**BT_3788 (SusC homolog), Bacteroides thetaiotaomicron**

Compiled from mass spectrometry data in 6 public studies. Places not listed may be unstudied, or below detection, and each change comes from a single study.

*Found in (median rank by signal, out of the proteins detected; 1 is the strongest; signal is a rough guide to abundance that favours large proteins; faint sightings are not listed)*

  cultured cells — no. 680 of 2000 (3 studies, 190 to 810)
  cultured cells (Bacteroides thetaiotaomicron with Agathobacter rectalis) — no. 690 of 2000 (1 study)

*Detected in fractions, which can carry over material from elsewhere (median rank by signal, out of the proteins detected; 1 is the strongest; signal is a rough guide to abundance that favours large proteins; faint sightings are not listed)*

  cultured cells, outer membrane vesicles — no. 120 of 760 (1 study)
  cultured cells, membranes — no. 610 of 3200 (1 study)

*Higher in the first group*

  yeast protein vs glucose as sole carbon source, in Bacteroides thetaiotaomicron VPI-5482 cultures in minimal medium: 77-fold (n=3)
  rokA (glucokinase) deletion vs wild type, in whole cells of Bacteroides thetaiotaomicron VPI-5482: 2.5-fold (n=5)
  rokA deletion in ppGpp0 background vs ppGpp0 alone, in whole cells of Bacteroides thetaiotaomicron VPI-5482: 2.9-fold (n=6)

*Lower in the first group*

  egg-white protein vs yeast protein as sole carbon source, in Bacteroides thetaiotaomicron VPI-5482 cultures in minimal medium: 56-fold (n=4)
  glucose-6-phosphate dehydrogenase (BT1221) deletion vs wild type, in outer membrane vesicles from cultures of Bacteroides thetaiotaomicron VPI-5482: 9.8-fold (n=5)
  BT1221 (G6PDH) deletion vs wild type, in whole cells of Bacteroides thetaiotaomicron VPI-5482: 2.4-fold (n=6)